## Putative methyltransferase YGR283C (YGR283C), Saccharomyces cerevisiae

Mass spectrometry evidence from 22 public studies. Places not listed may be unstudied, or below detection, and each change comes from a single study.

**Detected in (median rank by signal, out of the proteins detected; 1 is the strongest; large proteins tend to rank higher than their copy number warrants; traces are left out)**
• cultured cells	no. 2400 of 3900 (17 studies, middle half 2000 to 2700)

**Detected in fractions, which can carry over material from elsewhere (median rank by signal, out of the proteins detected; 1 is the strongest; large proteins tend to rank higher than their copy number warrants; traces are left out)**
• cultured cells, 24,000 g pellet	no. 840 of 3400 (1 study)
• cultured cells, chromatin	no. 970 of 4300 (2 studies, 930 to 1000)
• cultured cells, 78,000 g pellet	no. 810 of 2800 (1 study)

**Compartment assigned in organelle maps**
• nucleus	yeast cells

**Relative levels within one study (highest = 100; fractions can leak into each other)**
• fractions of cultured cells: ER membranes, Rtn1 immunoisolation 100, crude membranes 48, whole 24, carbonate-washed membranes 12
• fractions of cultured cells: 24,000 g pellet 100, 78,000 g pellet 87, 12,000 g pellet 67, 6,000 g pellet 47, down to cytosol 1

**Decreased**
• wild-type Saccharomyces cerevisiae cells grown in SCD medium | tunicamycin (4 h) vs untreated | 2.6× (n=4)
• wild-type Saccharomyces cerevisiae cells grown in SCD medium | rpn4 deletion vs wild type, both untreated | 1.6× (n=4)
• wild-type Saccharomyces cerevisiae cells grown in SCD medium | tunicamycin (4 h) vs untreated, in rpn4 deletion cells | 2.6× (n=4)
• chromatin fraction of alpha-factor G1-arrested Saccharomyces cerevisiae cells | Zeocin vs untreated, in wild-type cells | 1.8× (n=3)
• Saccharomyces cerevisiae cells | 42 °C for 60 min vs 25 °C, Hsf1-depleted Msn2/4-deleted cells | 2.7× (n=3)
• Saccharomyces cerevisiae cells | 37 °C for 60 min vs 25 °C, Hsf1-depleted Msn2/4-deleted cells | 2.2× (n=3)
• clarified lysate of Saccharomyces cerevisiae BY4742 cells from log-phase culture | desiccated and rehydrated soluble fraction vs total lysate | 1.5× (n=3)
• whole-cell homogenate of Saccharomyces cerevisiae (strain SSY122) cells grown in SCD medium | 8 mM DTT (2 h) vs untreated | 1.8× (n=3)

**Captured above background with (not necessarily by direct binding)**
• anti-GFP pull-downs from rapamycin-treated Saccharomyces cerevisiae cells | eGFP-Atg8 pull-down (wild-type Ede1) vs untagged control | 3.2× (n=4)
• anti-GFP pull-downs from rapamycin-treated Saccharomyces cerevisiae cells | eGFP-Atg8 pull-down (Ede1 AIM mutant) vs untagged control | 3.2× (n=4)
• anti-myc immunoprecipitates from Saccharomyces cerevisiae cells | Nhp2-myc pull-down vs control pull-down | quantified only in Nhp2-myc IP (n=3)